Title: NKIRAS2 – NF-kappa-B inhibitor-interacting Ras-like protein 2 in Homo sapiens

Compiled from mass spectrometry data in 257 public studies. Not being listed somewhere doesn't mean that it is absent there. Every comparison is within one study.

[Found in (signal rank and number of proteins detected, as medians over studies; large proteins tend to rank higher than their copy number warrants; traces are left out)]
  NCI-H660 cells  #1500 of 9500 (1 study)
  MFM223 and MDA-MB-231 cells  #1400 of 6900 (1 study)
  telencephalic organoids  #1500 of 5900 (1 study)
  iPSC-derived dopaminergic neurons  #2000 of 8800 (1 study)
  neurons  #1800 of 5800 (1 study)
  double-positive cells  #1900 of 5800 (1 study)
  subcutaneous adipose tissue  #1600 of 3900 (1 study)
  Flp-In 293 cells  #2300 of 7700 (1 study)
  prostate cancer organoids  #2300 of 7100 (1 study)
  iPSC-derived neuronal cells  #2500 of 7600 (1 study)
  H441 cells  #2600 of 7600 (1 study)
  BE(2)-C cells  #2600 of 7400 (1 study)
  neural progenitor cells  #2600 of 7300 (3 studies, 2300 to 4800)
  HFFF-TERT fibroblasts (Homo sapiens with human cytomegalovirus)  #2700 of 7300 (1 study)
  skin organoid epidermis  #2700 of 7100 (1 study)
  iPSC-derived neurons  #2900 of 7500 (2 studies, 2800 to 3100)
  urothelial cells  #3000 of 7500 (1 study)
  urothelial cells (Homo sapiens with BK polyomavirus)  #3100 of 7500 (1 study)
  iPSC-derived midbrain dopaminergic neurons  #3000 of 6800 (2 studies, 2400 to 3600)
  HEK293 Flp-In cells  #3300 of 8400 (1 study)
  QBI-293 cells  #3100 of 7000 (1 study)
  prostate cancer cells  #3700 of 9600 (1 study)
  HFFF-TERT fibroblasts (Homo sapiens with Human betaherpesvirus 5)  #3400 of 7800 (1 study)
  cancer cell lines  #3300 of 7300 (1 study)
  SK-N-BE(2) cells  #3200 of 6800 (2 studies, 2900 to 3500)
  luminal progenitor cells  #3000 of 5800 (1 study)
  iPSC-derived midbrain progenitor cells  #3200 of 6700 (1 study)
  VL-17A cells  #3100 of 6100 (1 study)
  teratoma  #2300 of 3400 (1 study)
  KM12 cells  #3300 of 6700 (1 study)
  HFFF2 cells (Homo sapiens with Human betaherpesvirus 5)  #3300 of 6800 (1 study)
  neutrophils  #2900 of 5000 (1 study)
  KM12C cells  #3400 of 6800 (1 study)
  Jurkat cells  #3600 of 7500 (3 studies, 3400 to 4200)
  Merkel cell carcinoma xenograft tumor (Homo sapiens with Mus musculus)  #4300 of 11000 (1 study)
  SW1463 cells  #3900 of 8600 (1 study)
  cardiac organoids  #3400 of 6600 (1 study)
  DLD-1 cells  #3700 of 7800 (4 studies, 1800 to 6100)
  Ramos cells  #3500 of 6800 (1 study)
  sperm  #3000 of 5000 (3 studies, 2300 to 4900)
  brain  #3400 of 6300 (1 study)
  SK-N-BE(2)-C cells  #3000 of 4700 (1 study)
  PC-3 cells  #3900 of 8300 (2 studies, 3200 to 4700)
  induced neurons  #3800 of 7600 (3 studies, 2800 to 4300)
  articular chondrocytes  #3700 of 7200 (1 study)
  SH-SY5Y cells  #3800 of 7500 (11 studies, middle half 3400 to 4400)
  renal proximal tubular epithelial cells (Homo sapiens with BK polyomavirus)  #3800 of 7500 (1 study)
  THP-1 cells  #3500 of 6300 (2 studies, 3100 to 3900)
  colorectal cancer organoids  #3500 of 6400 (1 study)
  cortical organoids  #3300 of 5500 (2 studies, 3100 to 3400)
  HT-29 cells  #4200 of 9100 (3 studies, 3900 to 4900)
  ovarian tumor  #4000 of 8100 (2 studies, 3700 to 4300)
  renal proximal tubular epithelial cells  #3900 of 7500 (1 study)
  colon goblet cells  #3700 of 6800 (1 study)
  endothelial colony forming cells  #4100 of 8300 (1 study)
  HEK293T cells  #3800 of 7300 (17 studies, middle half 3100 to 4400)
  HUVEC  #4300 of 8900 (2 studies, 4000 to 4500)
  hESC-derived organoids  #3800 of 7200 (1 study)
  organotypic epidermis  #3700 of 6700 (1 study)
  microglia  #3900 of 7200 (1 study)
  DAOY cells  #3900 of 7000 (1 study)
  medulloblastoma tumor  #4200 of 8300 (1 study)
  colorectal tumor  #4200 of 8000 (2 studies, 4100 to 4200)
  cardiac endothelial cells  #4300 of 8400 (1 study)
  liver endothelial cells  #4300 of 8400 (1 study)
  brain organoids (Homo sapiens with Oropouche virus)  #3400 of 5200 (1 study)
  U2OS cells  #4500 of 9300 (2 studies, 4300 to 4800)
  coronary artery endothelial cells  #3200 of 4800 (1 study)
  monocyte-derived macrophages  #3600 of 5800 (1 study)
  iPSC-derived macrophages  #3400 of 5300 (1 study)
  OPM-2 cells  #4300 of 8100 (1 study)
  K562 cells  #4200 of 7700 (3 studies, 4000 to 4400)
  cerebral organoids  #3900 of 6800 (5 studies, 2800 to 4700)
  VCaP cells  #3800 of 6300 (2 studies, 3400 to 4200)
  leukemic stem/progenitor cells  #4300 of 7800 (1 study)
  left ventricle  #4000 of 6700 (2 studies, 3900 to 4000)
  mobilized peripheral blood CD34+ cells  #4400 of 8300 (1 study)
  Caco-2 cells (Homo sapiens with Severe acute respiratory syndrome coronavirus 2)  #3400 of 4900 (1 study)
  vertebra bone marrow  #3600 of 5400 (1 study)
  iPSC-derived microglia  #4000 of 6700 (2 studies, 3200 to 4800)
  TT cells  #4400 of 8100 (1 study)
  colon organoids  #4200 of 7500 (1 study)
  A549 cells (Homo sapiens with Severe acute respiratory syndrome coronavirus 2)  #3800 of 6000 (2 studies, 2900 to 4700)
  midbrain organoids  #3900 of 6300 (1 study)
  HAP1 cells  #4100 of 7100 (7 studies, 2500 to 5400)
  SW620 cells  #4000 of 6800 (1 study)
  choroid plexus organoids  #3900 of 6300 (1 study)
  skin tumor  #4000 of 6500 (1 study)
  blood outgrowth endothelial cells  #4500 of 8300 (1 study)
  liver  #4300 of 7500 (2 studies, 3600 to 5000)
  lung endothelial cells  #4600 of 8500 (1 study)
  MAST109 cells  #4700 of 8700 (1 study)
  HepG2 cells  #4500 of 8200 (8 studies, middle half 3800 to 5000)
  HaCaT cells (Homo sapiens with Human alphaherpesvirus 1)  #4100 of 6600 (1 study)
  LNCaP cells  #4100 of 6600 (3 studies, 2400 to 4200)
  Ewing sarcoma xenograft tumors (Homo sapiens with Mus musculus)  #3800 of 5600 (1 study)
  glioblastoma  #4600 of 8300 (2 studies, 4200 to 5000)
  heart left ventricle  #4200 of 6800 (2 studies, 3800 to 4500)
  transplanted colon organoids  #4200 of 6700 (1 study)
  PSN1 cells  #4800 of 8900 (1 study)
  aortic endothelial cells  #4700 of 8600 (1 study)
  kidney endothelial cells  #4700 of 8500 (1 study)
  THP-1 macrophages  #4100 of 6300 (2 studies, 3800 to 4300)
  BT-474 cells  #4600 of 8000 (2 studies, 4300 to 4900)
  A549 cells  #4500 of 7500 (7 studies, 1600 to 5600)
  MCF7 and T47D cells  #4400 of 7400 (1 study)
  embryoid bodies  #4400 of 7200 (1 study)
  pelvis bone marrow  #3800 of 5500 (1 study)
  HEK293 cells  #4600 of 7700 (16 studies, middle half 4100 to 4900)
  brain endothelial cells  #4800 of 8500 (1 study)
  medulloblastoma  #4600 of 7700 (2 studies, 4200 to 4900)
  giant cell tumor of bone cells  #4400 of 7000 (1 study)
  T-ALL cells  #4500 of 7500 (1 study)
  osteosarcoma cells  #4400 of 7100 (1 study)
  MDA-MB-231 cells  #4600 of 7600 (4 studies, 1700 to 6500)
  induced pluripotent stem cells  #4600 of 7800 (5 studies, 4100 to 5200)
  MV4-11 cells  #4500 of 7400 (3 studies, 3600 to 5500)
  HFFF2 cells  #4300 of 6700 (1 study)
  umbilical vein endothelial cells  #4300 of 6500 (1 study)
  thoracic aorta  #4400 of 6800 (1 study)
  LP-1 cells  #4800 of 8100 (1 study)
  lung  #5300 of 9800 (2 studies, 4700 to 5800)
  OV81.2 cells  #4500 of 7200 (1 study)
  bone marrow mesenchymal stem cells  #4500 of 7100 (1 study)
  MelJuSo cells  #4400 of 6700 (1 study)
  MCF-7 cells  #4800 of 8000 (5 studies, 3600 to 5700)
  fibroblasts (Homo sapiens with human cytomegalovirus)  #4400 of 6600 (1 study)
  KM12SM cells  #4400 of 6700 (1 study)
  iPSC-derived neural cells  #4900 of 8300 (1 study)
  osteoblasts  #4500 of 7100 (1 study)
  lymphoma cell lines  #5200 of 9100 (1 study)
  myocardium  #4200 of 6000 (1 study)
  MEG-01 cells  #4600 of 7300 (2 studies, 4500 to 4700)
  CD34+ hematopoietic stem/progenitor cells  #4600 of 7000 (1 study)
  intestinal organoid monolayers (Homo sapiens with microbial community)  #4300 of 6300 (1 study)
  adrenal gland  #4300 of 6300 (1 study)
  22Rv1 cells  #4500 of 6700 (3 studies, 3700 to 5100)
  LNCaP AI cells  #4500 of 6700 (1 study)
  exocrine pancreas  #4500 of 6700 (1 study)
  Mast97 cells  #5200 of 8700 (1 study)
  THP-1 macrophages (Homo sapiens with Vaccinia virus)  #4700 of 7200 (1 study)
  A549-hACE2 cells  #4600 of 6700 (1 study)
  kidney tubular epithelial cells  #5400 of 9200 (1 study)
  HMy2.C1R cells  #4900 of 7700 (1 study)
  GP2d cells  #4600 of 6700 (1 study)
  T-REx-293 cells  #5300 of 8900 (1 study)
  A549-hACE2 cells (Homo sapiens with Severe acute respiratory syndrome coronavirus 2)  #4600 of 6700 (1 study)
  pancreatic islets  #4700 of 6900 (1 study)
  Ishikawa cells  #4700 of 6800 (1 study)
  Huh7 cells  #5600 of 9800 (3 studies, 4400 to 7300)
  breast  #4900 of 7300 (1 study)
  iPSC-derived astrocytes (Homo sapiens with JC polyomavirus)  #5000 of 7600 (1 study)
  A375 cells  #5400 of 9000 (1 study)
  JJN-3 cells  #5300 of 8400 (1 study)
  embryonic stem cells  #5500 of 9300 (2 studies, 5400 to 5700)
  293T cells  #5000 of 7600 (1 study)
  placenta barrier model  #4800 of 7000 (1 study)
  retinal pigment epithelium  #4900 of 7100 (1 study)
  293T cells (Homo sapiens with Severe acute respiratory syndrome coronavirus 2)  #5100 of 7600 (1 study)
  HCT116 cells  #5400 of 8700 (3 studies, 5400 to 5500)
  U937 cells  #5000 of 7300 (1 study)
  A2780 cells  #5000 of 7300 (1 study)
  NCI-H2030 cells  #5200 of 7900 (1 study)
  D283 Med cells  #5700 of 9600 (1 study)
  SEM cells  #5300 of 8100 (1 study)
  HMC3 cells  #5300 of 8100 (2 studies, 5200 to 5500)
  Calu-3 cells (Homo sapiens with Severe acute respiratory syndrome coronavirus 2)  #5100 of 7500 (2 studies, 5100 to 5200)
  SW480 cells  #5500 of 8500 (3 studies, 4300 to 5500)
  trophectoderm-like cells  #5500 of 8600 (1 study)
  COR-L24 cells  #5500 of 8500 (1 study)
  iPSC-derived cardiomyocytes  #6300 of 11000 (1 study)
  MIA PaCa-2 cells  #5600 of 8600 (1 study)
  KCNR cells  #5600 of 8700 (1 study)
  foreskin fibroblasts  #5700 of 9000 (1 study)
  RC-K8 cells  #5400 of 7800 (1 study)
  valve interstitial cells  #5300 of 7600 (1 study)
  OCI-Ly1 cells  #5400 of 7900 (1 study)
  lentoid bodies  #5700 of 8700 (1 study)
  prefrontal cortex  #5700 of 8500 (1 study)
  head and neck squamous cell carcinoma tumor  #5900 of 9200 (1 study)
  LS180 cells  #6900 of 11000 (1 study)
  MDA-MB-468 cells  #7200 of 11000 (1 study)
  SK-MEL-28 cells  #7600 of 11000 (1 study)

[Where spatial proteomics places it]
  cytosol, including cytoskeleton  HCC827 cells, NCI-H322 cells

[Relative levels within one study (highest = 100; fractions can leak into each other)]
  prostate cancer cell lines 100, autonomic ganglia cancer cell lines 86, stomach cancer cell lines 71, haematopoietic and lymphoid cancer cell lines 70, down to pleura cancer cell lines 34
  SK-BR-3 cells 100, LCC2 cells 79, MCF7 cells 73, HCC70 cells 71, down to BT-549 cells 41
  SUM185PE cells 100, MDA-MB-453 cells 70, HCC1599 cells 68, MDA-MB-468 cells 63, down to HCC2157 cells 54
  TALL-104 cells 100, BE-13 cells 57, MOLT-3 cells 56, PF-382 cells 55, down to KOPN-8 cells 29
  TT cells 100, COR-L24 cells 53, KYSE-270 cells 4, SU.86.86 cells 3
  HepG2 cells 100, SNU-182 cells 92, Hep3B cells 65, PLC/PRF/5 cells 55, down to SNU-387 cells 22
  HepG2 cells 100, SNU-182 cells 92, Hep3B cells 65, PLC/PRF/5 cells 55, down to PH5CH-LTm cells 10

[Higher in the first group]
  human A549 cells | NS1 G184R vs NS1 G184 virus (S103/I106 background) | 1.6x (n=6)
  10-week cortical organoids differentiated from human induced pluripotent stem cells vs human induced pluripotent stem cells (UCLiOO017-A-1 line) | cortical organoids (IDMA medium) vs undifferentiated iPSCs | 2.2x (n=3)
  human HCT116 cells with auxin-inducible degron-tagged UPF1 | auxin-induced UPF1 depletion (15 h) vs DMSO | 1.6x (n=5)
  human HCT116 cells with auxin-inducible degron-tagged UPF1 | auxin-induced UPF1 depletion (18 h) vs DMSO | 1.7x (n=5)
  human HCT116 cells with auxin-inducible degron-tagged UPF1 | auxin-induced UPF1 depletion (24 h) vs DMSO | 1.9x (n=4)
  human HEK293T cells | MG132 vs DMSO in complete medium | 1.9x (n=4)
  human HEK293T cells | MLN4924 vs DMSO in complete medium | 1.8x (n=4)
  human HEK293T cells | MG132 vs DMSO in cysteine-free medium | 3x (n=4)
  human HFFF-TERT fibroblasts | MG132 (from 2 h after infection) vs no MG132, in vaccinia virus infection at 12 h | 1.6x (n=3)
  human hiPSC-derived Ngn2-induced neurons vs human hiPSCs | Ngn2-induced neurons (18 days) vs hiPSCs | 6.7x (n=2)
  H9 human embryonic stem cells differentiating into induced neurons by NGN2 induction | day 1 vs day 0 of neuronal differentiation | 1.3x (n=2)
  H9 human embryonic stem cells differentiating into induced neurons by NGN2 induction | day 2 vs day 0 of neuronal differentiation | 1.6x (n=2)
  H9 human embryonic stem cells differentiating into induced neurons by NGN2 induction | day 4 vs day 0 of neuronal differentiation | 1.8x (n=2)
  H9 human embryonic stem cells differentiating into induced neurons by NGN2 induction | day 6 vs day 0 of neuronal differentiation | 1.9x (n=2); this study has 3 more such comparisons
  human iPSC-derived cells carrying doxycycline-inducible NGN2, cultured feeder-free | day 7 of neuronal induction vs undifferentiated iPSCs | 2.4x (n=3)
  human iPSC-derived cells carrying doxycycline-inducible NGN2, cultured feeder-free | day 14 of neuronal induction vs undifferentiated iPSCs | 2.5x (n=3)
  human induced pluripotent stem cells 201B7 vs human dermal fibroblasts HDF1388 in culture | iPSC 201B7 vs parental dermal fibroblasts | 1.8x (n=3)
  human KOLF2.1J iPSCs differentiated into neurons in culture | day 14 of neuronal differentiation vs undifferentiated iPSCs | 1.7x (n=5)
  human KOLF2.1J iPSCs differentiated into neurons in culture | day 21 of neuronal differentiation vs undifferentiated iPSCs | 1.7x (n=5)
  human NGN3-inducible iPSC-derived neurons (NGN3m line) differentiated in culture | day 5 vs day 0 of doxycycline-induced NGN3 differentiation | 1.5x (n=3)
  human NGN3-inducible iPSC-derived neurons (NGN3m line) differentiated in culture | day 5 vs day 3 of doxycycline-induced NGN3 differentiation | 1.6x (n=3)
  human LNCaP prostate cancer cells vs human RWPE-1 benign prostate epithelial cells | LNCaP prostate cancer cells vs benign RWPE-1 cells, both in MEM | 1.7x (n=3)
  human LUHMES cells differentiated towards neurons in culture | day 15 of differentiation vs day 0, wild type | 1.6x (n=3)
  human MCF7 breast cancer cells | long-term estrogen deprivation vs parental regular medium | 1.5x (n=3)
  human ReNcell neural stem cells differentiated into neurons | day 8 vs day 0 of neuronal induction, 2D culture | 1.4x (n=2)
  human ReNcell neural stem cells differentiated into neurons | day 18 vs day 0 of neuronal induction, 2D culture | 1.4x (n=2)
  human ReNcell neural stem cells differentiated into neurons | day 8 vs day 0 of neuronal induction, 3D culture | 1.3x (n=2)
  human ReNcell neural stem cells differentiated into neurons | day 18 vs day 0 of neuronal induction, 3D culture | 1.4x (n=2)
  human SH-SY5Y neuroblastoma cells | differentiated vs undifferentiated, wild type | 1.8x (n=3)
  human naive pluripotent stem cells differentiated in 2D culture toward trophectoderm | 2% DMSO vs N2B27 medium without DMSO | 1.8x

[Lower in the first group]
  human HCT116 cells | indisulam (24 h) vs DMSO | 2.5x (n=6)
  human HEK293 cells | MRPS27 knockout vs wild type | 1.9x (n=4)
  human HEK293 cells | MRPS31 knockout vs wild type | 1.9x (n=4)
  human HEK293 cells | COX6B1 knockout vs wild type | 1.5x (n=3)
  human HEK293T cells | MARCHF6 knockout vs non-targeting control | 1.5x (n=3)
  human Ff-I01 iPSCs differentiated into hepatocyte-like cells in 2D culture | day 13 of differentiation vs day 0 iPSCs | 1.4x (n=3)
  human LX2 hepatic stellate cells | A-83-01 vs no inhibitor, both with TGFb | 2.6x (n=3)
  human MM.1S multiple myeloma cells | E14 (1 µM, 18 h) vs DMSO | 1.7x (n=4)
  in vitro differentiated human SGBS adipocytes | 10 µM TBBPA vs DMSO (8 days) | 1.5x (n=4)
  human SH-SY5Y neuroblastoma cells | retinoic acid then retinoic acid plus TPA in 10% FBS for 6 days vs undifferentiated | 1.7x (n=3)
  human SKOV3-IP1 ovarian cancer cells | 500 nM decitabine vs untreated | 2.8x (n=3)
  PMA-differentiated human THP-1 macrophages | MVA infection (12 h) vs mock-infected (12 h) | 1.4x (n=2)
  tissue-engineered human veins | reconditioning with whole blood vs decellularized | 1.6x (n=15)

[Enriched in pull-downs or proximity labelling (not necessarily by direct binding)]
  RIME pull-downs from human 42D enzalutamide-resistant prostate cancer cells | ARNTL pull-down vs IgG, enzalutamide-resistant 42D cells | quantified only in ARNTL 42D (n=4)
  pull-downs with recombinant AMP-Rlig1 from lysates of human HEK293 Rlig1-knockout cells vs pull-downs with beads alone from lysates of human HEK293 Rlig1-knockout cells | AMP-Rlig1 pull-down vs bead control, unstressed cells | quantified only in AMP-Rlig1 (n=3)
  anti-FLAG pull-downs from human HEK293T cells | FLAG-SCRIB pull-down vs control pull-down | quantified only in SCRIB bait (n=9)
  streptavidin-bead pull-downs from human HEK293T cell lysate | nucleosome pull-down vs empty beads | quantified only in nucleosome (n=3)
  StcE E447D mucin pull-downs from human K562 leukemia cell lysate vs human K562 leukemia cell lysate | StcE E447D pull-down vs unenriched lysate | 11x (n=3)
  RIME pull-downs from human LNCaP prostate cancer cells | ARNTL pull-down vs IgG, cells in FBS | quantified only in ARNTL FBS (n=4)
  RIME pull-downs from human LNCaP prostate cancer cells | ARNTL pull-down vs IgG, cells treated with enzalutamide for 48 h | quantified only in ARNTL enzalutamide (n=4)

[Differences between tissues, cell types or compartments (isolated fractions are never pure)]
  Homo sapiens CD4+ T cells | nucleus vs cytosol, resting cells | 2.6x lower (n=3)
  Homo sapiens CD4+ T cells | membrane/organelle fraction vs cytosol, resting cells | 1.9x lower (n=3)
  Homo sapiens HEK293F cells | nuclear fraction vs cytoplasmic fraction | 2x lower (n=4)
  Homo sapiens | HepG2 cells vs PH5CH hepatocytes | 3x higher (n=3)
  human neural stem cells | nucleus vs cytosol | 1.7x lower (n=4)

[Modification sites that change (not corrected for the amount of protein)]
  S180 phosphorylation (Q9NYR9): human BL-2 Burkitt lymphoma cells | 30 min anti-IgM stimulation vs unstimulated, both with DMSO solvent | 1.5x higher (n=2)